**BP0240 – Histidinol-phosphatase in Bordetella pertussis**

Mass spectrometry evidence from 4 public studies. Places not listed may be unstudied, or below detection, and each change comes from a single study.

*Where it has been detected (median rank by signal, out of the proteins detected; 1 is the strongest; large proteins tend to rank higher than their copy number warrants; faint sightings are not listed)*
• cultured cells | #750 of 1500 (3 studies, 260 to 750)

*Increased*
• hfq deletion vs wild type, both in iron-depleted medium, in Bordetella pertussis Tohama I cultured in Steiner-Scholte medium: 3.8× (n=4)
• iron-depleted vs iron-replete medium, hfq mutant, in Bordetella pertussis Tohama I cultured in Steiner-Scholte medium: quantified only in hfq mutant iron-depleted (n=4)